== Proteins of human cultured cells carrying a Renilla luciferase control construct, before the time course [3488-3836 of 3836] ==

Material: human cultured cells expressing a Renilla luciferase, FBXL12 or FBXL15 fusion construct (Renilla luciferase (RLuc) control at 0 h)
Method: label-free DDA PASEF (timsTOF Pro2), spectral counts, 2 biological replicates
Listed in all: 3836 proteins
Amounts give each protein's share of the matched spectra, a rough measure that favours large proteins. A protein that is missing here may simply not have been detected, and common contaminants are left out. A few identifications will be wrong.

3488. TFB1M: 20 ppm
3489. DPH1: 20 ppm
3490. LCMT1: 20 ppm
3491. PRKCQ: 20 ppm
3492. ATR: 20 ppm
3493. BRAP: 20 ppm
3494. NAGK: 20 ppm
3495. POM121C/POM121: 20 ppm
3496. PSPH: 20 ppm
3497. FAM83D: 20 ppm
3498. MRPS12: 20 ppm
3499. HERC1: 20 ppm
3500. LIAS: 20 ppm
3501. BAZ1A: 20 ppm
3502. PRKAR1B: 20 ppm
3503. MED4: 20 ppm
3504. ACADS: 20 ppm
3505. AFG2B: 20 ppm
3506. BCKDHA: 20 ppm
3507. PTDSS2: 20 ppm
3508. EEFSEC: 20 ppm
3509. MICU1: 20 ppm
3510. USP28: 20 ppm
3511. RAB23: 20 ppm
3512. URI1: 20 ppm
3513. MIEF1: 20 ppm
3514. PEX11B: 20 ppm
3515. IFRD1: 20 ppm
3516. PPP6R2: 20 ppm
3517. FIBP: 20 ppm
3518. RPE: 20 ppm
3519. FCGR2A/FCGR2B/FCGR2C: 20 ppm
3520. NDUFA4: 20 ppm
3521. RUSF1: 20 ppm
3522. RFESD: 20 ppm
3523. ANKRD27: 20 ppm
3524. HEPH: 20 ppm
3525. METTL5: 20 ppm
3526. LRSAM1: 20 ppm
3527. HEBP1: 20 ppm
3528. GFI1B: 20 ppm
3529. MRPL2: 20 ppm
3530. LMBRD1: 20 ppm
3531. MIS18A: 20 ppm
3532. PALS2: 20 ppm
3533. NME3: 20 ppm
3534. KCMF1: 20 ppm
3535. PEX1: 20 ppm
3536. SESN2: 20 ppm
3537. UBE2A: 20 ppm
3538. SCAF8: 20 ppm
3539. ID1: 20 ppm
3540. CCNL1: 20 ppm
3541. CKS2: 20 ppm
3542. AGRN: 20 ppm
3543. RAP2C: 20 ppm
3544. SPN: 20 ppm
3545. OXNAD1: 20 ppm
3546. OTUD5: 20 ppm
3547. POLR1F: 20 ppm
3548. MRPL51: 20 ppm
3549. VMP1: 20 ppm
3550. ZC3H13: 20 ppm
3551. VPS11: 20 ppm
3552. ELOVL1: 20 ppm
3553. ARPC5L: 20 ppm
3554. ALKBH5: 20 ppm
3555. GINS4: 20 ppm
3556. RPTOR: 20 ppm
3557. SMC6: 20 ppm
3558. MGST2: 20 ppm
3559. XRN1: 20 ppm
3560. DRAP1: 20 ppm
3561. YIPF5: 20 ppm
3562. MINDY3: 20 ppm
3563. DDX51: 20 ppm
3564. NAA11: 20 ppm
3565. H3-3A: 20 ppm
3566. ARNT: 20 ppm
3567. MTMR14: 20 ppm
3568. CEP131: 20 ppm
3569. TRAF6: 20 ppm
3570. ATP5IF1: 20 ppm
3571. H2BC18/H2BC9: 20 ppm
3572. NCK1: 20 ppm
3573. USP8: 20 ppm
3574. PHKB: 20 ppm
3575. YLPM1: 20 ppm
3576. FTO: 20 ppm
3577. RAB9A: 20 ppm
3578. CCDC134: 20 ppm
3579. S100A11: 20 ppm
3580. TMUB1: 20 ppm
3581. LRRC57: 20 ppm
3582. MCRIP2: 20 ppm
3583. SAP30: 20 ppm
3584. THNSL1: 20 ppm
3585. CHMP7: 20 ppm
3586. MAD2L1: 20 ppm
3587. NCAPG2: 20 ppm
3588. DCAF1: 20 ppm
3589. PCTP: 20 ppm
3590. DBI: 20 ppm
3591. NMU: 20 ppm
3592. SNIP1: 20 ppm
3593. USE1: 20 ppm
3594. MT-ATP6: 20 ppm
3595. ASF1B: 20 ppm
3596. FUCA2: 20 ppm
3597. KRTCAP2: 20 ppm
3598. ERCC6L: 20 ppm
3599. FIGNL1: 20 ppm
3600. ATP2A3: 20 ppm
3601. DCAF16: 20 ppm
3602. TRMT11: 20 ppm
3603. WDR89: 20 ppm
3604. KLHDC4: 20 ppm
3605. PPP1R10: 20 ppm
3606. XXYLT1: 20 ppm
3607. NXT1: 20 ppm
3608. ACAD9: 20 ppm
3609. SSX2IP: 20 ppm
3610. RBM7: 20 ppm
3611. ATP13A1: 20 ppm
3612. CDCA8: 20 ppm
3613. MAU2: 20 ppm
3614. NFE2: 20 ppm
3615. TRADD: 20 ppm
3616. DAD1: 20 ppm
3617. NAA35: 20 ppm
3618. ATP6AP2: 20 ppm
3619. CMSS1: 20 ppm
3620. SPOUT1: 20 ppm
3621. RETREG3: 20 ppm
3622. MPZL1: 20 ppm
3623. MTRR: 20 ppm
3624. ISG15: 20 ppm
3625. NOPCHAP1: 20 ppm
3626. MTA3: 20 ppm
3627. LSR: 20 ppm
3628. EIF4E2: 20 ppm
3629. MT-ND5: 20 ppm
3630. EMC10: 20 ppm
3631. MTMR6: 20 ppm
3632. PAM16: 20 ppm
3633. ERGIC2: 20 ppm
3634. PRPF39: 19 ppm, found in 1 of 2
3635. MIER1: 19 ppm, found in 1 of 2
3636. GTF2H2/GTF2H2C: 19 ppm, found in 1 of 2
3637. SAMD4B: 19 ppm, found in 1 of 2
3638. RRAGA: 19 ppm, found in 1 of 2
3639. WDR44: 19 ppm, found in 1 of 2
3640. ARFGAP3: 19 ppm, found in 1 of 2
3641. KDELR1: 19 ppm, found in 1 of 2
3642. MKLN1: 19 ppm, found in 1 of 2
3643. PIAS2: 19 ppm, found in 1 of 2
3644. MAEA: 19 ppm, found in 1 of 2
3645. TBC1D23: 19 ppm, found in 1 of 2
3646. LSM1: 19 ppm, found in 1 of 2
3647. ACTR1B: 19 ppm, found in 1 of 2
3648. ZNF451: 15 ppm, found in 1 of 2
3649. CC2D1A: 15 ppm, found in 1 of 2
3650. SPEN: 15 ppm, found in 1 of 2
3651. TIMM29: 15 ppm, found in 1 of 2
3652. WDR41: 15 ppm, found in 1 of 2
3653. RBM6: 15 ppm, found in 1 of 2
3654. RTN4IP1: 15 ppm, found in 1 of 2
3655. TOLLIP: 15 ppm, found in 1 of 2
3656. PAXIP1: 15 ppm, found in 1 of 2
3657. NPTN: 15 ppm, found in 1 of 2
3658. KIF1B: 15 ppm, found in 1 of 2
3659. GAK: 15 ppm, found in 1 of 2
3660. CCDC59: 15 ppm, found in 1 of 2
3661. CCND3: 15 ppm, found in 1 of 2
3662. ANAPC2: 15 ppm, found in 1 of 2
3663. SLC5A6: 15 ppm, found in 1 of 2
3664. MRPS33: 15 ppm, found in 1 of 2
3665. HMGN4: 15 ppm, found in 1 of 2
3666. HTT: 15 ppm, found in 1 of 2
3667. RLIG1: 15 ppm, found in 1 of 2
3668. SURF1: 15 ppm, found in 1 of 2
3669. ACBD6: 15 ppm, found in 1 of 2
3670. ARHGAP18: 15 ppm, found in 1 of 2
3671. PNKP: 15 ppm, found in 1 of 2
3672. CIP2A: 15 ppm, found in 1 of 2
3673. TAF6: 15 ppm, found in 1 of 2
3674. VPS26C: 15 ppm, found in 1 of 2
3675. LAGE3: 15 ppm, found in 1 of 2
3676. TMED1: 15 ppm, found in 1 of 2
3677. PPHLN1: 15 ppm, found in 1 of 2
3678. BPTF: 15 ppm, found in 1 of 2
3679. RPL37: 15 ppm, found in 1 of 2
3680. HSF1: 15 ppm, found in 1 of 2
3681. MRPL43: 15 ppm
3682. NAT14: 15 ppm
3683. FBXO30: 15 ppm
3684. NDUFA7: 15 ppm
3685. IRGQ: 15 ppm
3686. BPNT2: 15 ppm
3687. MRPL17: 15 ppm
3688. STARD7: 15 ppm
3689. ZNHIT6: 15 ppm
3690. MRM3: 15 ppm
3691. SMYD3: 15 ppm
3692. PPP1R12C: 15 ppm
3693. KLF16: 15 ppm
3694. PFDN5: 15 ppm
3695. UIMC1: 15 ppm
3696. XPO6: 15 ppm
3697. FYTTD1: 15 ppm
3698. SNX27: 15 ppm
3699. TONSL: 15 ppm
3700. NUDT16: 15 ppm
3701. LRRC58: 15 ppm
3702. SCLY: 15 ppm
3703. EPM2AIP1: 15 ppm
3704. SPATS2: 15 ppm
3705. SYK: 15 ppm
3706. WASHC1/WASH3P/WASH2P/…: 15 ppm
3707. CCZ1B/CCZ1: 15 ppm
3708. SERF2: 15 ppm
3709. MRPS6: 15 ppm
3710. COX7A2L: 15 ppm
3711. MAN1A2: 15 ppm
3712. PEX3: 15 ppm
3713. MECP2: 15 ppm
3714. NCOR1: 15 ppm
3715. RPS19BP1: 15 ppm
3716. LRCH4: 15 ppm
3717. ITPKA: 15 ppm
3718. POP7: 15 ppm
3719. NAGA: 15 ppm
3720. DFFB: 15 ppm
3721. ALAD: 15 ppm
3722. PHF14: 15 ppm
3723. NCKIPSD: 15 ppm
3724. MLLT1: 15 ppm
3725. DNAJB4: 15 ppm
3726. TAF10: 15 ppm
3727. TMED4: 15 ppm
3728. COMTD1: 15 ppm
3729. SNUPN: 15 ppm
3730. MRM1: 15 ppm
3731. ARHGAP17: 15 ppm
3732. ATPAF1: 15 ppm
3733. TMEM201: 15 ppm
3734. DUS2: 15 ppm
3735. GLE1: 15 ppm
3736. AAK1: 15 ppm
3737. MED17: 15 ppm
3738. UGT8: 15 ppm
3739. SMARCA2: 15 ppm
3740. ETFDH: 15 ppm
3741. KIF5A: 15 ppm
3742. HMGN3: 15 ppm
3743. VPS4B: 15 ppm
3744. GNA13: 15 ppm
3745. KLC4: 15 ppm
3746. POFUT2: 15 ppm
3747. AKT2: 15 ppm
3748. RAB6B: 15 ppm
3749. FDX1: 15 ppm
3750. VWA5A: 15 ppm
3751. GMDS: 15 ppm
3752. BANF1: 15 ppm
3753. GOSR1: 15 ppm
3754. FMNL1: 15 ppm
3755. PAK4: 15 ppm
3756. GLA: 15 ppm
3757. ARAF: 15 ppm
3758. MARK2: 15 ppm
3759. SLC25A40: 15 ppm
3760. SEC24D: 15 ppm
3761. RPRD1A: 15 ppm
3762. ATF1: 15 ppm
3763. GSPT2: 15 ppm
3764. TUBB2B: 15 ppm
3765. GTF2E1: 15 ppm
3766. NOA1: 15 ppm
3767. PCYOX1L: 15 ppm
3768. TSC2: 15 ppm
3769. CLCN3: 15 ppm
3770. MRPL50: 15 ppm
3771. RAD51: 15 ppm
3772. SFSWAP: 15 ppm
3773. LCP2: 15 ppm
3774. MRPL58: 15 ppm
3775. MAPKAPK3: 15 ppm
3776. DCAF8: 15 ppm
3777. STX12: 15 ppm
3778. COX6A1: 15 ppm
3779. RBPJ/RBPJL: 15 ppm
3780. WRNIP1: 15 ppm
3781. OS9: 15 ppm
3782. PLXNA1: 15 ppm
3783. POLG2: 15 ppm
3784. TBC1D7: 15 ppm
3785. TXNL4B: 15 ppm
3786. CDC42SE1: 15 ppm
3787. DIABLO: 15 ppm
3788. KDM2A: 15 ppm
3789. RWDD1: 15 ppm
3790. TSSC4: 15 ppm
3791. NSRP1: 15 ppm
3792. COA1: 15 ppm
3793. GPATCH8: 15 ppm
3794. PTGFRN: 15 ppm
3795. ADISSP: 15 ppm
3796. RBM45: 15 ppm
3797. PI4K2A: 15 ppm
3798. MRPL57: 15 ppm
3799. TEFM: 15 ppm
3800. GFM2: 15 ppm
3801. RABGGTA: 15 ppm
3802. ZNF592: 15 ppm
3803. CT55: 15 ppm
3804. ZC3H8: 15 ppm
3805. CKAP2L: 15 ppm
3806. FAM3C: 15 ppm
3807. TRAPPC11: 15 ppm
3808. CC2D1B: 15 ppm
3809. POLD3: 15 ppm
3810. BIRC5: 15 ppm, found in 1 of 2
3811. LMO2: 15 ppm, found in 1 of 2
3812. CD151: 15 ppm, found in 1 of 2
3813. BNIP1: 15 ppm, found in 1 of 2
3814. POLR2J: 15 ppm, found in 1 of 2
3815. RDH14: 15 ppm, found in 1 of 2
3816. GALC: 15 ppm, found in 1 of 2
3817. RARS2: 15 ppm, found in 1 of 2
3818. GPD1L: 15 ppm, found in 1 of 2
3819. NEK9: 15 ppm, found in 1 of 2
3820. TSEN15: 15 ppm, found in 1 of 2
3821. SPRYD4: 15 ppm, found in 1 of 2
3822. ATG101: 15 ppm, found in 1 of 2
3823. CEP250: 15 ppm, found in 1 of 2
3824. GSTZ1: 15 ppm, found in 1 of 2
3825. AGPAT5: 15 ppm, found in 1 of 2
3826. PIP4P1/PIP4P2: 15 ppm, found in 1 of 2
3827. KCTD5: 15 ppm, found in 1 of 2
3828. GMPR2: 15 ppm, found in 1 of 2
3829. CFDP1: 15 ppm, found in 1 of 2
3830. TBC1D24: 15 ppm, found in 1 of 2
3831. CSNK1G3: 15 ppm, found in 1 of 2
3832. FPGS: 15 ppm, found in 1 of 2
3833. CCNT1: 15 ppm, found in 1 of 2
3834. TYW1: 15 ppm, found in 1 of 2
3835. SYNGR2: 15 ppm, found in 1 of 2
3836. INTS15: 15 ppm, found in 1 of 2